## Proteome of Streptomyces coelicolor M1152 expressing a chimeric jawsamycin/longispororuber polycyclopropane pathway (JLJP) (rows 1–224 of 1571)

This chimeric pathway combines pieces from three sources. The iterative polyketide synthase and ketoreductase come from the jawsamycin pathway of Streptomyces roseoverticillatus. The radical SAM cyclopropanase (log2) comes from Streptomyces longispororuber, and the thioesterase from the fuelimycin pathway. The cyclopropanase determines how many rings are installed and how long the chain grows, so swapping it is a way to diversify the polycyclopropanated fatty acid products. The host was Streptomyces coelicolor M1152 grown in R5 medium.

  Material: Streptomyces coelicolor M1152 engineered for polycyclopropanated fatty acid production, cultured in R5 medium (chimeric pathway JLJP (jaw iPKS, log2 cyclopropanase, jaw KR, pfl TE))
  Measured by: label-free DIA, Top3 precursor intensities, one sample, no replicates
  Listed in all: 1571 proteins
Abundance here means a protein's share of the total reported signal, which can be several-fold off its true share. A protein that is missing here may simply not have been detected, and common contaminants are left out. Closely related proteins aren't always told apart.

| Rank | Gene name | Protein name | Amount (ppm) |
| --- | --- | --- | --- |
| 1 | tuf1 | Elongation factor Tu-1 | 40000 |
| 2 | groL2 | 60 kDa chaperonin 2 | 36000 |
| 3 | groL1 | 60 kDa chaperonin 1 | 22000 |
| 4 | atpA | ATP synthase subunit alpha | 17000 |
| 5 | rpoC | DNA-directed RNA polymerase subunit beta' | 15000 |
| 6 | SCO1998 | 30S ribosomal protein S1 | 14000 |
| 7 | dnaK | Chaperone protein DnaK | 13000 |
| 8 | atpD | ATP synthase subunit beta | 12000 |
| 9 | rpsB | 30S ribosomal protein S2 | 12000 |
| 10 | groS | 10 kDa chaperonin | 11000 |
| 11 | fusA | Elongation factor G 1 | 9700 |
| 12 | rplF | 50S ribosomal protein L6 | 9100 |
| 13 | rpoB | DNA-directed RNA polymerase subunit beta | 9000 |
| 14 | SCO7000 | Isocitrate dehydrogenase | 8600 |
| 15 | rplB | 50S ribosomal protein L2 | 8400 |
| 16 | SCO5477 | Putative oligopeptide-binding lipoprotein | 8100 |
| 17 | rpoA | DNA-directed RNA polymerase subunit alpha | 7800 |
| 18 | pnp | Polyribonucleotide nucleotidyltransferase | 7800 |
| 19 | tig | Trigger factor | 7700 |
| 20 | SCO5281 | Putative 2-oxoglutarate dehydrogenase | 7700 |
| 21 | SCO5113 | BldKB, putative ABC transport system lipoprotein | 6900 |
| 22 | rpsD | 30S ribosomal protein S4 | 6400 |
| 23 | GCM10018785_30970 | Radical SAM core domain-containing protein | 6300 |
| 24 | SCO3373 | Putative Clp-family ATP-binding protease | 6000 |
| 25 | rpsE | 30S ribosomal protein S5 | 5800 |
| 26 | rpsJ | 30S ribosomal protein S10 | 5700 |
| 27 | SCO4277 | Putative tellurium resistance protein | 5600 |
| 28 | rplL | 50S ribosomal protein L7/L12 | 5300 |
| 29 | rplE | 50S ribosomal protein L5 | 5200 |
| 30 | sucC1 | Succinyl-CoA ligase | 4800 |
| 31 | tsf | Elongation factor Ts | 4700 |
| 32 | SCO4253 | Uncharacterized protein | 4500 |
| 33 | SCO5999 | Aconitate hydratase | 4500 |
| 34 | rplD | 50S ribosomal protein L4 | 4500 |
| 35 | rplW | 50S ribosomal protein L23 | 4500 |
| 36 | rplA | 50S ribosomal protein L1 | 4500 |
| 37 | infB | Translation initiation factor IF-2 | 4400 |
| 38 | sodF1 | Superoxide dismutase | 4300 |
| 39 | SCO2736 | Citrate synthase | 4100 |
| 40 | rpsF | 30S ribosomal protein S6 | 4100 |
| 41 | rpsM | 30S ribosomal protein S13 | 4000 |
| 42 | SCO5520 | Delta-1-pyrroline-5-carboxylate dehydrogenase | 4000 |
| 43 | rplO | 50S ribosomal protein L15 | 4000 |
| 44 | rplS | 50S ribosomal protein L19 | 3800 |
| 45 | SCO6009 | Solute-binding protein | 3800 |
| 46 | gap | Glyceraldehyde-3-phosphate dehydrogenase | 3700 |
| 47 | SCO2591 | Putative secreted protein | 3600 |
| 48 | rspG | 30S ribosomal protein S7 | 3600 |
| 49 | SCO6451 | Putative substrate binding protein | 3500 |
| 50 | clpB | Chaperone protein ClpB | 3400 |
| 51 | rpsI | 30S ribosomal protein S9 | 3300 |
| 52 | SCO3899 | Uncharacterized protein | 3200 |
| 53 | rpsQ | 30S ribosomal protein S17 | 3100 |
| 54 | atpH | ATP synthase subunit delta | 3100 |
| 55 | rplR | 50S ribosomal protein L18 | 3100 |
| 56 | hup1 | DNA-binding protein HU 1 | 3000 |
| 57 | SCO2643 | Aminopeptidase N | 3000 |
| 58 | gyrA | DNA gyrase subunit A | 3000 |
| 59 | SCO2999 | Uncharacterized protein | 2900 |
| 60 | rpsO | 30S ribosomal protein S15 | 2800 |
| 61 | proS | Proline--tRNA ligase | 2800 |
| 62 | SCO2180 | Dihydrolipoyl dehydrogenase | 2700 |
| 63 | rplM | 50S ribosomal protein L13 | 2700 |
| 64 | pepA | Probable cytosol aminopeptidase | 2700 |
| 65 | uvrA | UvrABC system protein A | 2700 |
| 66 | atpG | ATP synthase gamma chain | 2700 |
| 67 | SCO2625 | UPF0256 protein SCO2625 | 2700 |
| 68 | rplP | 50S ribosomal protein L16 | 2600 |
| 69 | rho | Transcription termination factor Rho | 2600 |
| 70 | SCO2181 | Putative dihydrolipoamide succinyltransferase | 2500 |
| 71 | rplC | 50S ribosomal protein L3 | 2500 |
| 72 | SCO5838 | Putative protease | 2500 |
| 73 | rpsP | 30S ribosomal protein S16 | 2500 |
| 74 | SCO1965 | Putative export associated protein | 2500 |
| 75 | SCO5776 | Glutamate binding protein | 2400 |
| 76 | clpP2 | ATP-dependent Clp protease proteolytic subunit 2 | 2400 |
| 77 | atpF | ATP synthase subunit b | 2400 |
| 78 | rplY | 50S ribosomal protein L25 | 2400 |
| 79 | SCO4856 | Putative succinate dehydrogenase flavoprotein subunit | 2400 |
| 80 | dnaN | DNA polymerase III subunit beta | 2300 |
| 81 | ftsH | ATP-dependent zinc metalloprotease FtsH | 2300 |
| 82 | rplJ | 50S ribosomal protein L10 | 2300 |
| 83 | vdh | Valine dehydrogenase | 2300 |
| 84 | pepPI | Xaa-Pro aminopeptidase 1 | 2300 |
| 85 | ppc | Phosphoenolpyruvate carboxylase | 2200 |
| 86 | SCO5169 | Putative ATP-binding protein | 2200 |
| 87 | SCO1935 | Transketolase | 2100 |
| 88 | SCO1480 | Uncharacterized protein | 2100 |
| 89 | mdh | Malate dehydrogenase | 2100 |
| 90 | glyQS | Glycine--tRNA ligase | 2100 |
| 91 | SCO2008 | Putative branched chain amino acid binding protein | 2100 |
| 92 | rplN | 50S ribosomal protein L14 | 2000 |
| 93 | rpmC | 50S ribosomal protein L29 | 2000 |
| 94 | SCO2635 | Putative aminopeptidase | 2000 |
| 95 | rplX | 50S ribosomal protein L24 | 2000 |
| 96 | rpsL | 30S ribosomal protein S12 | 1900 |
| 97 | SCO3835 | Putative dehydrogenase | 1900 |
| 98 | trpD1 | Anthranilate phosphoribosyltransferase 1 | 1900 |
| 99 | SCO2116 | Putative secreted protein | 1900 |
| 100 | SCO1849 | Cobalamin biosynthesis protein | 1900 |
| 101 | eno1 | Enolase 1 | 1900 |
| 102 | rplI | 50S ribosomal protein L9 | 1900 |
| 103 | rpsC | 30S ribosomal protein S3 | 1900 |
| 104 | SCO1182 | Uncharacterized protein | 1800 |
| 105 | nrdJ | Vitamin B12-dependent ribonucleotide reductase | 1800 |
| 106 | SCO2592 | Exopolysaccharide phosphotransferase SCO2592 | 1800 |
| 107 | SCO2183 | Pyruvate dehydrogenase E1 component | 1800 |
| 108 | ahcY | Adenosylhomocysteinase | 1800 |
| 109 | SCO2003 | DNA polymerase I | 1800 |
| 110 | SCO2777 | Acetyl/propionyl CoA carboxylase alpha subunit | 1800 |
| 111 | rpmA | 50S ribosomal protein L27 | 1800 |
| 112 | secA | Protein translocase subunit SecA | 1700 |
| 113 | SCO5423 | Pyruvate kinase | 1700 |
| 114 | glpK2 | Glycerol kinase 2 | 1700 |
| 115 | pheT | Phenylalanine--tRNA ligase beta subunit | 1700 |
| 116 | rplQ | 50S ribosomal protein L17 | 1700 |
| 117 | SCO5415 | Isobutyryl-CoA mutase A | 1700 |
| 118 | SCO2018 | Putative aminopeptidase | 1700 |
| 119 | SCO4885 | Putative lipoprotein | 1700 |
| 120 | SCO6265 | Gamma-butyrolactone binding protein | 1700 |
| 121 | ftsZ | Cell division protein FtsZ | 1700 |
| 122 | SCO5836 | DNA topoisomerase (ATP-hydrolyzing) | 1700 |
| 123 | tal2 | Transaldolase 2 | 1700 |
| 124 | SCO1925 | Uncharacterized protein | 1600 |
| 125 | alaS | Alanine--tRNA ligase | 1600 |
| 126 | zwf | Glucose-6-phosphate 1-dehydrogenase | 1600 |
| 127 | valS | Valine--tRNA ligase | 1600 |
| 128 | SCO2368 | Uncharacterized protein | 1600 |
| 129 | SCO3877 | Putative 6-phosphogluconate dehydrogenase | 1600 |
| 130 | guaB | Inosine-5'-monophosphate dehydrogenase | 1600 |
| 131 | aspS | Aspartate--tRNA ligase | 1600 |
| 132 | SCO5178 | Putative sulfurylase | 1600 |
| 133 | metK | S-adenosylmethionine synthase | 1600 |
| 134 | gltX | Glutamate--tRNA ligase | 1600 |
| 135 | SCO5657 | Aldehyde dehydrogenase | 1500 |
| 136 | SCO0999 | Superoxide dismutase | 1500 |
| 137 | rplT | 50S ribosomal protein L20 | 1500 |
| 138 | SCO1924 | Uncharacterized protein | 1500 |
| 139 | SCO6198 | Putative secreted protein | 1500 |
| 140 | SCO1773 | Alanine dehydrogenase | 1500 |
| 141 | folD | Bifunctional protein FolD | 1500 |
| 142 | SCO6266 | ScbA protein | 1500 |
| 143 | SCO4809 | Succinyl-CoA ligase | 1500 |
| 144 | purL | Phosphoribosylformylglycinamidine synthase subunit PurL | 1500 |
| 145 | hrdB | RNA polymerase principal sigma factor HrdB | 1500 |
| 146 | SCO1296 | Uncharacterized protein | 1500 |
| 147 | SCO3615 | Aspartokinase | 1500 |
| 148 | fba | Fructose-bisphosphate aldolase | 1500 |
| 149 | SCO4645 | Aspartate aminotransferase | 1400 |
| 150 | rplU | 50S ribosomal protein L21 | 1400 |
| 151 | SCO5515 | Probable D-3-phosphoglycerate dehydrogenase | 1400 |
| 152 | katG | Catalase-peroxidase | 1400 |
| 153 | SCO1073 | Putative hydrogenase | 1400 |
| 154 | SCO3571 | Putative transcriptional regulator | 1400 |
| 155 | ectD | Ectoine dioxygenase | 1400 |
| 156 | rplV | 50S ribosomal protein L22 | 1400 |
| 157 | SCO1388 | Putative mannose-1-phosphate guanyltransferase | 1400 |
| 158 | SCO5480 | Oligopeptide ABC transporter ATP-binding protein | 1400 |
| 159 | SCO4164 | Sulfurtransferase | 1400 |
| 160 | nrdB | Ribonucleoside-diphosphate reductase subunit beta | 1400 |
| 161 | SCO1793 | Putative secreted protein | 1400 |
| 162 | SCO4498 | Putative proton transport protein | 1300 |
| 163 | qcrA | Ubiquinol-cytochrome c reductase iron-sulfur subunit | 1300 |
| 164 | SCO5837 | Zinc protease | 1300 |
| 165 | SCO5044 | Fumarate hydratase class I | 1300 |
| 166 | htpG | Chaperone protein HtpG | 1300 |
| 167 | csd | Probable cysteine desulfurase | 1300 |
| 168 | tri1 | Tricorn protease homolog 1 | 1300 |
| 169 | topA | DNA topoisomerase 1 | 1300 |
| 170 | acsA | Acetyl-coenzyme A synthetase | 1300 |
| 171 | gpmA | 2,3-bisphosphoglycerate-dependent phosphoglycerate mutase | 1300 |
| 172 | SCO4509 | Uncharacterized protein | 1300 |
| 173 | infC | Translation initiation factor IF-3 | 1300 |
| 174 | SCO1814 | Enoyl-[acyl-carrier-protein] reductase | 1300 |
| 175 | SCO6593 | Uncharacterized protein | 1300 |
| 176 | recA | Protein RecA | 1200 |
| 177 | SCO2951 | Putative malate oxidoreductase | 1200 |
| 178 | SCO2779 | Acyl-CoA dehydrogenase | 1200 |
| 179 | SCO2599 | Uncharacterized protein | 1200 |
| 180 | SCO4921 | Putative acyl-CoA carboxylase complex A subunit | 1200 |
| 181 | rpsH | 30S ribosomal protein S8 | 1200 |
| 182 | SCO1806 | Putative ABC transporter ATP-binding protein | 1200 |
| 183 | SCO2677 | Putative ABC transpoter ATP-binding protein | 1200 |
| 184 | SCO5745 | Uncharacterized protein | 1200 |
| 185 | SCO7510 | Peptidyl-prolyl cis-trans isomerase | 1200 |
| 186 | SCO3659 | Uncharacterized protein | 1200 |
| 187 | SCO3817 | Putative branched-chain alpha keto acid dehydrogenase E1 alpha subunit | 1200 |
| 188 | SCO0379 | Catalase | 1200 |
| 189 | SCO5777 | Glutamate uptake system ATP-binding protein | 1200 |
| 190 | gyrB | DNA gyrase subunit B | 1200 |
| 191 | SCO3816 | Putative branched-chain alpha keto acid dehydrogenase E1 beta subunit | 1200 |
| 192 | SCO6005 | Putative lipoprotein | 1100 |
| 193 | nusG | Transcription termination/antitermination protein NusG | 1100 |
| 194 | aceB | Malate synthase | 1100 |
| 195 | glyA | Serine hydroxymethyltransferase | 1100 |
| 196 | purA | Adenylosuccinate synthetase | 1100 |
| 197 | infA | Translation initiation factor IF-1 | 1100 |
| 198 | thrS | Threonine--tRNA ligase | 1100 |
| 199 | leuS | Leucine--tRNA ligase | 1100 |
| 200 | SCO7066 | 2,4-dienoyl-CoA reductase | 1100 |
| 201 | glnA | Glutamine synthetase | 1100 |
| 202 | SCO5544 | Histidine kinase | 1100 |
| 203 | SCO2314 | Putative integral membrane protein | 1100 |
| 204 | SCO3607 | Putative secreted protein | 1100 |
| 205 | SCO2776 | Acetyl/propionyl CoA carboxylase, beta subunit | 1000 |
| 206 | SCO1922 | Putative ABC transporter ATP-binding subunit | 1000 |
| 207 | SCO0641 | Tellurium resistance protein | 1000 |
| 208 | asd | Aspartate-semialdehyde dehydrogenase | 1000 |
| 209 | SCO3610 | Putative peptide hydrolase | 1000 |
| 210 | SCO6341 | Putative exonuclease | 1000 |
| 211 | ileS | Isoleucine--tRNA ligase | 1000 |
| 212 | glmS | Glutamine--fructose-6-phosphate aminotransferase [isomerizing] | 1000 |
| 213 | pgk | Phosphoglycerate kinase | 1000 |
| 214 | SCO1081 | Putative electron transfer flavoprotein, alpha subunit | 1000 |
| 215 | lon | Lon protease | 1000 |
| 216 | SCO5032 | Alkyl hydroperoxide reductase | 990 |
| 217 | SCO0805 | Putative prolyl aminopeptidase | 980 |
| 218 | ctaC | Probable cytochrome c oxidase subunit 2 | 980 |
| 219 | SCO5396 | Putative cellulose-binding protein | 970 |
| 220 | SCO0681 | Putative ferredoxin/ferredoxin-NADP reductase (Putative secreted protein) | 970 |
| 221 | ppa | Inorganic pyrophosphatase | 970 |
| 222 | upp | Uracil phosphoribosyltransferase | 970 |
| 223 | clpP1 | ATP-dependent Clp protease proteolytic subunit 1 | 970 |
| 224 | SCO5537 | Putative ATP/GTP binding protein | 960 |

The most abundant proteins are translation machinery: elongation factors Tu and G, many ribosomal proteins and RNA polymerase, alongside GroEL/GroES and DnaK. The swapped-in radical SAM cyclopropanase is detected in the upper ranks.